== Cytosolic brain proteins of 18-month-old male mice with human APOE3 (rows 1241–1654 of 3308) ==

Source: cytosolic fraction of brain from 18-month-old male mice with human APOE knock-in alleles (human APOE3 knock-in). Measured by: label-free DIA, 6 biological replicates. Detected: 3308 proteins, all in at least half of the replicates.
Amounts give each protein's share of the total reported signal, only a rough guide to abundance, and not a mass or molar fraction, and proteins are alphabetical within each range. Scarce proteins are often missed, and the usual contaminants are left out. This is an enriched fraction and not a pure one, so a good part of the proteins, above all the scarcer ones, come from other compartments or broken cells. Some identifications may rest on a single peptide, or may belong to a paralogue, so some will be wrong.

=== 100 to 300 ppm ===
gene	protein_name
Atp2b2	Plasma membrane calcium-transporting ATPase 2
Cad	Multifunctional protein CAD
Caskin1	Caskin-1
Copb1	Coatomer subunit beta
Cyth2	Cytohesin-2
Map1lc3b	Microtubule-associated protein 1 light chain 3 beta
Prune2	Protein prune homolog 2
Rps21	Small ribosomal subunit protein eS21
S100a1	Protein S100-A1
Sparcl1	SPARC-like protein 1
Wasl	Actin nucleation-promoting factor WASL

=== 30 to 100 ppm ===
gene_name	protein
Aamdc	Mth938 domain-containing protein
Aarsd1	Alanyl-tRNA editing protein Aarsd1
Abhd12	Lysophosphatidylserine lipase ABHD12
Acaa1a	3-ketoacyl-CoA thiolase A, peroxisomal
Acads	Short-chain specific acyl-CoA dehydrogenase, mitochondrial
Acadsb	Short/branched chain specific acyl-CoA dehydrogenase, mitochondrial
Acss1	Acetyl-coenzyme A synthetase 2-like, mitochondrial
Acss2	Acetyl-coenzyme A synthetase, cytoplasmic
Actr10	Actin-related protein 10
Add2	Beta-adducin
Ado	2-aminoethanethiol dioxygenase
Adprs	ADP-ribosylhydrolase ARH3
Adsl	Adenylosuccinate lyase
Agap3	Arf-GAP with GTPase, ANK repeat and PH domain-containing protein 3
Agfg2	Arf-GAP domain and FG repeat-containing protein 2
Ago2	Protein argonaute-2
Ahcyl2	Putative adenosylhomocysteinase 3
Aimp2	Aminoacyl tRNA synthase complex-interacting multifunctional protein 2
Akap5	A-kinase anchor protein 5
Anp32b	Acidic leucine-rich nuclear phosphoprotein 32 family member B
Anp32e	Acidic leucine-rich nuclear phosphoprotein 32 family member E
Anxa2	Annexin A2
Apeh	Acylamino-acid-releasing enzyme
Apex1	DNA repair nuclease/redox regulator APEX1
Api5	Apoptosis inhibitor 5
Apip	Methylthioribulose-1-phosphate dehydratase
Apoe	Apolipoprotein E
Arf4	ADP-ribosylation factor 4
Arfip2	Arfaptin-2
Arhgef2	Rho guanine nucleotide exchange factor 2
Arl1	ADP-ribosylation factor-like protein 1
Arl6ip5	PRA1 family protein 3
Arl8a	ADP-ribosylation factor-like protein 8A
Armt1	Damage-control phosphatase ARMT1
Arpin	Arpin
Asap1	Arf-GAP with SH3 domain, ANK repeat and PH domain-containing protein 1
Asap2	Arf-GAP with SH3 domain, ANK repeat and PH domain-containing protein 2
Asl	Argininosuccinate lyase
Atat1	Alpha-tubulin N-acetyltransferase 1
Atg3	Ubiquitin-like-conjugating enzyme ATG3
Atp1b3	Sodium/potassium-transporting ATPase subunit beta-3
Atp6ap1	V-type proton ATPase subunit S1
Atxn10	Ataxin-10
Bcas3	BCAS3 microtubule associated cell migration factor
Bola1	BolA-like protein 1
Brsk2	Serine/threonine-protein kinase BRSK2
Btf3l4	Transcription factor BTF3 homolog 4
C1qa	Complement C1q subcomponent subunit A
C1qbp	Complement component 1 Q subcomponent-binding protein, mitochondrial
Cacybp	Calcyclin-binding protein
Cadm4	Cell adhesion molecule 4
Camk1	Calcium/calmodulin-dependent protein kinase type 1
Camkk1	Calcium/calmodulin-dependent protein kinase kinase 1
Camkk2	Calcium/calmodulin-dependent protein kinase kinase 2
Capns2	Calpain small subunit 2
Capza1	F-actin-capping protein subunit alpha-1
Carmil2	Capping protein, Arp2/3 and myosin-I linker protein 2
Cbr4	3-oxoacyl-[acyl-carrier-protein] reductase
Cbs	Cystathionine beta-synthase
Ccdc22	Coiled-coil domain-containing protein 22
Ccdc6	Coiled-coil domain-containing protein 6
Cd47	Leukocyte surface antigen CD47
Cdc42ep4	Cdc42 effector protein 4
Cds2	Phosphatidate cytidylyltransferase 2
Celf4	CUGBP Elav-like family member 4
Chchd2	Coiled-coil-helix-coiled-coil-helix domain-containing protein 2
Chkb	Choline/ethanolamine kinase
Chmp7	Charged multivesicular body protein 7
Ciapin1	Anamorsin
Ckm	Creatine kinase M-type
Clint1	Clathrin interactor 1
Clip1	CAP-Gly domain-containing linker protein 1
Clns1a	Methylosome subunit pICln
Clptm1	Putative lipid scramblase CLPTM1
Clvs1	Clavesin-1
Clybl	Citramalyl-CoA lyase, mitochondrial
Cmbl	Carboxymethylenebutenolidase homolog
Cmpk2	UMP-CMP kinase 2, mitochondrial
Cnn3	Calponin-3
Coasy	Bifunctional coenzyme A synthase
Copb2	Coatomer subunit beta'
Coro7	Coronin-7
Cpe	Carboxypeptidase E
Cpne5	Copine-5
Csad	Cysteine sulfinic acid decarboxylase
Csde1	Cold shock domain-containing protein E1
Csnk2a2	Casein kinase II subunit alpha'
Ctnna1	Catenin alpha-1
Cul1	Cullin-1
Cul2	Cullin-2
Cyb5r3	NADH-cytochrome b5 reductase 3
Cygb	Cytoglobin
Czib	CXXC motif containing zinc binding protein
Dbnl	Drebrin-like protein
Dctn4	Dynactin subunit 4
Decr1	2,4-dienoyl-CoA reductase [(3E)-enoyl-CoA-producing], mitochondrial
Denr	Density-regulated protein
Dgkz	Diacylglycerol kinase zeta
Dhdh	Trans-1,2-dihydrobenzene-1,2-diol dehydrogenase
Dlg3	Disks large homolog 3
Dnaja2	DnaJ homolog subfamily A member 2
Dnaja4	DnaJ homolog subfamily A member 4
Dnajc5	DnaJ homolog subfamily C member 5
Dnm2	Dynamin-2
Drap1	Dr1-associated corepressor
Ehd4	EH domain-containing protein 4
Eif3d	Eukaryotic translation initiation factor 3 subunit D
Eif3i	Eukaryotic translation initiation factor 3 subunit I
Eif3k	Eukaryotic translation initiation factor 3 subunit K
Eif3l	Eukaryotic translation initiation factor 3 subunit L
Eif4e	Eukaryotic translation initiation factor 4E
Eif4g2	Eukaryotic translation initiation factor 4 gamma 2
Eif4g3	Eukaryotic translation initiation factor 4 gamma 3
Eif5	Eukaryotic translation initiation factor 5
Eif6	Eukaryotic translation initiation factor 6
Elavl2	ELAV-like protein 2
Elavl3	ELAV-like protein 3
Eloc	Elongin-C
Eml1	Echinoderm microtubule-associated protein-like 1
Enpp6	Glycerophosphocholine cholinephosphodiesterase ENPP6
Epn2	Epsin-2
Erlin2	Erlin-2
Ethe1	Persulfide dioxygenase ETHE1, mitochondrial
Fam120c	Constitutive coactivator of PPAR-gamma-like protein 2
Farp1	FERM, ARHGEF and pleckstrin domain-containing protein 1
Fbxl16	F-box/LRR-repeat protein 16
Fbxo22	F-box only protein 22
Fgf1	Fibroblast growth factor 1
Fgf12	Fibroblast growth factor 12
Flot2	Flotillin-2
Fn3k	Fructosamine-3-kinase
Fsd1	Fibronectin type III and SPRY domain-containing protein 1
G3bp1	Ras GTPase-activating protein-binding protein 1
Gamt	Guanidinoacetate N-methyltransferase
Gapvd1	GTPase-activating protein and VPS9 domain-containing protein 1
Gatd1	Glutamine amidotransferase-like class 1 domain-containing protein 1
Gdpgp1	GDP-D-glucose phosphorylase 1
Get4	Golgi to ER traffic protein 4 homolog
Gfap	Glial fibrillary acidic protein
Ggps1	Geranylgeranyl pyrophosphate synthase
Gltp	Glycolipid transfer protein
Gmds	GDP-mannose 4,6 dehydratase
Gna11	Guanine nucleotide-binding protein subunit alpha-11
Gorasp2	Golgi reassembly-stacking protein 2
Gpcpd1	Glycerophosphocholine phosphodiesterase GPCPD1
Gprin1	G protein-regulated inducer of neurite outgrowth 1
Gpt	Alanine aminotransferase 1
Gspt1	Eukaryotic peptide chain release factor GTP-binding subunit ERF3A
Gstm7	Glutathione S-transferase Mu 7
Gucy1a1	Guanylate cyclase soluble subunit alpha-1
Gucy1b1	Guanylate cyclase soluble subunit beta-1
Gyg1	Glycogenin-1
Hacd3	Very-long-chain (3R)-3-hydroxyacyl-CoA dehydratase 3
Hadhb	Trifunctional enzyme subunit beta, mitochondrial
Hapln4	Hyaluronan and proteoglycan link protein 4
Hectd3	E3 ubiquitin-protein ligase HECTD3
Hepacam	Hepatic and glial cell adhesion molecule
Herc4	Probable E3 ubiquitin-protein ligase HERC4
Hmgb3	High mobility group protein B3
Hnmt	Histamine N-methyltransferase
Hnrnpc	Heterogeneous nuclear ribonucleoproteins C1/C2
Hnrnpdl	Heterogeneous nuclear ribonucleoprotein D-like
Hnrnpf	Heterogeneous nuclear ribonucleoprotein F
Hnrnpl	Heterogeneous nuclear ribonucleoprotein L
Hnrnpm	Heterogeneous nuclear ribonucleoprotein M
Hook3	Protein Hook homolog 3
Hp1bp3	Heterochromatin protein 1-binding protein 3
Hpx	Hemopexin
Hsd17b8	(3R)-3-hydroxyacyl-CoA dehydrogenase
Hspa1a	Heat shock 70 kDa protein 1A
Hspa1b	Heat shock 70 kDa protein 1B
Htt	Huntingtin
Idi1	Isopentenyl-diphosphate Delta-isomerase 1
Igsf8	Immunoglobulin superfamily member 8
Inpp4a	Inositol polyphosphate-4-phosphatase type I A
Inpp5f	Phosphatidylinositide phosphatase SAC2
Inpp5j	Phosphatidylinositol 4,5-bisphosphate 5-phosphatase A
Iqgap1	Ras GTPase-activating-like protein IQGAP1
Irf2bp1	Interferon regulatory factor 2-binding protein 1
Itpka	Inositol-trisphosphate 3-kinase A
Kif2a	Kinesin-like protein KIF2A
Kif5b	Kinesin-1 heavy chain
Klc2	Kinesin light chain 2
Kndc1	Kinase non-catalytic C-lobe domain-containing protein 1
Kyat3	Kynurenine--oxoglutarate transaminase 3
Lars1	Leucine--tRNA ligase, cytoplasmic
Lcp1	Plastin-2
Lin7a	Protein lin-7 homolog A
Lin7c	Protein lin-7 homolog C
Llgl1	Lethal(2) giant larvae protein homolog 1
Lrp1	Prolow-density lipoprotein receptor-related protein 1
Lrrc59	Leucine-rich repeat-containing protein 59
M6pr	Cation-dependent mannose-6-phosphate receptor
Madd	MAP kinase-activating death domain protein
Man2c1	Alpha-mannosidase 2C1
Map1s	Microtubule-associated protein 1S
Mapk15	Mitogen-activated protein kinase 15
Mapre1	Microtubule-associated protein RP/EB family member 1
Mark1	Serine/threonine-protein kinase MARK1
Matr3	Matrin-3
Me2	NAD-dependent malic enzyme, mitochondrial
Me3	NADP-dependent malic enzyme, mitochondrial
Mgll	Monoglyceride lipase
Mink1	Misshapen-like kinase 1
Mlf2	Myeloid leukemia factor 2
Msra	Mitochondrial peptide methionine sulfoxide reductase
Mthfd1l	Monofunctional C1-tetrahydrofolate synthase, mitochondrial
Mug1	Murinoglobulin-1
Myef2	Myelin expression factor 2
Myo18a	Unconventional myosin-XVIIIa
Nadk2	NAD kinase 2, mitochondrial
Naga	Alpha-N-acetylgalactosaminidase
Napa	Alpha-soluble NSF attachment protein
Nceh1	Neutral cholesterol ester hydrolase 1
Nckipsd	NCK-interacting protein with SH3 domain
Ndufa4	Cytochrome c oxidase subunit NDUFA4
Ndufs1	NADH-ubiquinone oxidoreductase 75 kDa subunit, mitochondrial
Nebl	LIM zinc-binding domain-containing Nebulette
Nfu1	NFU1 iron-sulfur cluster scaffold homolog, mitochondrial
Ngef	Ephexin-1
Nhlrc2	NHL repeat-containing protein 2
Nit2	Omega-amidase NIT2
Nln	Neurolysin, mitochondrial
Nmt2	Glycylpeptide N-tetradecanoyltransferase 2
Nos1	Nitric oxide synthase 1
Nova1	RNA-binding protein Nova-1
Nova2	RNA-binding protein Nova-2
Nptx1	Neuronal pentraxin-1
Nqo1	NAD(P)H dehydrogenase [quinone] 1
Nqo2	Ribosyldihydronicotinamide dehydrogenase [quinone]
Nt5c3b	7-methylguanosine phosphate-specific 5'-nucleotidase
Nt5dc3	5'-nucleotidase domain-containing protein 3
Nucb1	Nucleobindin-1
Numbl	Numb-like protein
Oplah	5-oxoprolinase
Osbp	Oxysterol-binding protein 1
Oscp1	Protein OSCP1
P01864	Ig gamma-2A chain C region secreted form
Padi2	Protein-arginine deiminase type-2
Pak6	Serine/threonine-protein kinase PAK 6
Palm	Paralemmin-1
Pank4	4'-phosphopantetheine phosphatase
Pcnp	PEST proteolytic signal-containing nuclear protein
Pdcd10	Programmed cell death protein 10
Pde6d	Retinal rod rhodopsin-sensitive cGMP 3',5'-cyclic phosphodiesterase subunit delta
Pdha2	Pyruvate dehydrogenase E1 component subunit alpha, testis-specific form, mitochondrial
Pdia4	Protein disulfide-isomerase A4
Pdk3	[Pyruvate dehydrogenase (acetyl-transferring)] kinase isozyme 3, mitochondrial
Pdxdc1	Pyridoxal-dependent decarboxylase domain-containing protein 1
Pef1	Peflin
Pex5l	PEX5-related protein
Pfdn2	Prefoldin subunit 2
Pgam2	Phosphoglycerate mutase 2
Pgbd5	PiggyBac transposable element-derived protein 5
Phactr1	Phosphatase and actin regulator 1
Phospho1	Phosphoethanolamine/phosphocholine phosphatase
Picalm	Phosphatidylinositol-binding clathrin assembly protein
Pip4k2a	Phosphatidylinositol 5-phosphate 4-kinase type-2 alpha
Pip4k2c	Phosphatidylinositol 5-phosphate 4-kinase type-2 gamma
Pitpnc1	Cytoplasmic phosphatidylinositol transfer protein 1
Pkia	cAMP-dependent protein kinase inhibitor alpha
Plaa	Phospholipase A-2-activating protein
Plbd2	Putative phospholipase B-like 2
Plcb3	1-phosphatidylinositol 4,5-bisphosphate phosphodiesterase beta-3
Plcg1	1-phosphatidylinositol 4,5-bisphosphate phosphodiesterase gamma-1
Plcxd3	PI-PLC X domain-containing protein 3
Plec	Plectin
Plk1	Serine/threonine-protein kinase PLK1
Pmm1	Phosphomannomutase 1
Pmm2	Phosphomannomutase 2
Ppm1b	Protein phosphatase 1B
Ppm1e	Protein phosphatase 1E
Ppp1r2	Protein phosphatase inhibitor 2
Ppp2r2d	Serine/threonine-protein phosphatase 2A 55 kDa regulatory subunit B delta isoform
Ppp2r5b	Serine/threonine-protein phosphatase 2A 56 kDa regulatory subunit beta isoform
Prkar1a	cAMP-dependent protein kinase type I-alpha regulatory subunit
Prkcd	Protein kinase C delta type
Prkce	Protein kinase C epsilon type
Prkra	Interferon-inducible double-stranded RNA-dependent protein kinase activator A
Prpf8	Pre-mRNA-processing-splicing factor 8
Prpsap1	Phosphoribosyl pyrophosphate synthase-associated protein 1
Prxl2b	Prostamide/prostaglandin F synthase
Psmb7	Proteasome subunit beta type-7
Psmb8	Proteasome subunit beta type-8
Psmd6	26S proteasome non-ATPase regulatory subunit 6
Psme1	Proteasome activator complex subunit 1
Psmf1	Proteasome inhibitor PI31 subunit
Ptgr3	Prostaglandin reductase-3
Ptpn23	Tyrosine-protein phosphatase non-receptor type 23
Pycr3	Pyrroline-5-carboxylate reductase 3
Q8C3W1	Uncharacterized protein C1orf198 homolog
Qars1	Glutamine--tRNA ligase
Rab21	Ras-related protein Rab-21
Rab27b	Ras-related protein Rab-27B
Rab3gap2	Rab3 GTPase-activating protein non-catalytic subunit
Rab4b	Ras-related protein Rab-4B
Rab5b	Ras-related protein Rab-5B
Rabl6	Rab-like protein 6
Rap1b	Ras-related protein Rap-1b
Rbm14	RNA-binding protein 14
Rnaseh2a	Ribonuclease H2 subunit A
Rnf14	E3 ubiquitin-protein ligase RNF14
Rnf214	RING finger protein 214
Rnmt	mRNA cap guanine-N(7) methyltransferase
Rpl30	Large ribosomal subunit protein eL30
Rpl35a	Large ribosomal subunit protein eL33
Rpn2	Dolichyl-diphosphooligosaccharide--protein glycosyltransferase subunit 2
Rps26	Small ribosomal subunit protein eS26
Rps5	Small ribosomal subunit protein uS7
Ruvbl2	RuvB-like 2
Rwdd1	RWD domain-containing protein 1
Ryr2	Ryanodine receptor 2
Sacm1l	Phosphatidylinositol-3-phosphatase SAC1
Sae1	SUMO-activating enzyme subunit 1
Sarnp	SAP domain-containing ribonucleoprotein
Scamp1	Secretory carrier-associated membrane protein 1
Scamp3	Secretory carrier-associated membrane protein 3
Scg2	Secretogranin-2
Scp2	Sterol carrier protein 2
Sdhb	Succinate dehydrogenase [ubiquinone] iron-sulfur subunit, mitochondrial
Septin8	Septin-8
Septin9	Septin-9
Serpina1b	Alpha-1-antitrypsin 1-2
Sf3b3	Splicing factor 3B subunit 3
Sgtb	Small glutamine-rich tetratricopeptide repeat-containing protein beta
Sh3glb1	Endophilin-B1
Shroom2	Protein Shroom2
Sik3	Serine/threonine-protein kinase SIK3
Slc32a1	Vesicular inhibitory amino acid transporter
Slc4a4	Electrogenic sodium bicarbonate cotransporter 1
Slc6a17	Sodium-dependent neutral amino acid transporter SLC6A17
Sms	Spermine synthase
Smyd5	Protein-lysine N-trimethyltransferase SMYD5
Snd1	Staphylococcal nuclease domain-containing protein 1
Snrpb	Small nuclear ribonucleoprotein-associated protein B
Sntb1	Beta-1-syntrophin
Snx27	Sorting nexin-27
Snx30	Sorting nexin-30
Snx4	Sorting nexin-4
Snx5	Sorting nexin-5
Spag9	C-Jun-amino-terminal kinase-interacting protein 4
Srsf1	Serine/arginine-rich splicing factor 1
Ssb	Lupus La protein homolog
Stk24	Serine/threonine-protein kinase 24
Stk32c	Serine/threonine-protein kinase 32C
Strn	Striatin
Strn3	Striatin-3
Stx12	Syntaxin-12
Stx1a	Syntaxin-1A
Suclg2	Succinate--CoA ligase [GDP-forming] subunit beta, mitochondrial
Synrg	Synergin gamma
Tagln2	Transgelin-2
Tardbp	TAR DNA-binding protein 43
Tbc1d24	TBC1 domain family member 24
Tceal5	Transcription elongation factor A protein-like 5
Tecpr1	Tectonin beta-propeller repeat-containing protein 1
Th	Tyrosine 3-monooxygenase
Thumpd1	THUMP domain-containing protein 1
Tigar	Fructose-2,6-bisphosphatase TIGAR
Tmem263	Transmembrane protein 263
Tmem33	Transmembrane protein 33
Tmx2	Thioredoxin-related transmembrane protein 2
Tmx4	Thioredoxin-related transmembrane protein 4
Tnks1bp1	182 kDa tankyrase-1-binding protein
Tom1	Target of Myb1 membrane trafficking protein
Tomm34	Mitochondrial import receptor subunit TOM34
Trappc3	Trafficking protein particle complex subunit 3
Trnt1	CCA tRNA nucleotidyltransferase 1, mitochondrial
Ttl	Tubulin--tyrosine ligase
Ttll12	Tubulin--tyrosine ligase-like protein 12
Ttyh1	Protein tweety homolog 1
Twf2	Twinfilin-2
Uba2	SUMO-activating enzyme subunit 2
Ubap2l	Ubiquitin-associated protein 2-like
Ube2d1	Ubiquitin-conjugating enzyme E2 D1
Ube2z	Ubiquitin-conjugating enzyme E2 Z
Ube3a	Ubiquitin-protein ligase E3A
Ublcp1	Ubiquitin-like domain-containing CTD phosphatase 1
Ubxn1	UBX domain-containing protein 1
Ubxn6	UBX domain-containing protein 6
Uchl5	Ubiquitin carboxyl-terminal hydrolase isozyme L5
Uqcrc1	Cytochrome b-c1 complex subunit 1, mitochondrial
Uqcrc2	Cytochrome b-c1 complex subunit 2, mitochondrial
Urod	Uroporphyrinogen decarboxylase
Usp7	Ubiquitin carboxyl-terminal hydrolase 7
Vamp2	Vesicle-associated membrane protein 2
Vdac3	Non-selective voltage-gated ion channel VDAC3
Vps4b	Vacuolar protein sorting-associated protein 4B
Vps51	Vacuolar protein sorting-associated protein 51 homolog
Vps52	Vacuolar protein sorting-associated protein 52 homolog
Vps53	Vacuolar protein sorting-associated protein 53 homolog
Vta1	Vacuolar protein sorting-associated protein VTA1 homolog
Wasf1	Actin-binding protein WASF1
Wasf3	Actin-binding protein WASF3
Wdr13	WD repeat-containing protein 13
Wdr37	WD repeat-containing protein 37
Wdr47	WD repeat-containing protein 47
Wipi2	WD repeat domain phosphoinositide-interacting protein 2
Xpo7	Exportin-7
Yeats2	YEATS domain-containing protein 2
Ykt6	Synaptobrevin homolog YKT6
Ythdf3	YTH domain-containing family protein 3
Zc2hc1a	Zinc finger C2HC domain-containing protein 1A